## Daphnia magna APZ42_014016 – Myotrophin

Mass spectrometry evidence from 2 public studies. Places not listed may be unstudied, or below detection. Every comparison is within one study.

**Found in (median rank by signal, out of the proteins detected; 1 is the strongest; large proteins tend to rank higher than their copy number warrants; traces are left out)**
- gut  #1400 of 5000 (1 study)
- whole body  #1700 of 4400 (1 study)
- whole organism  #1200 of 2300 (1 study)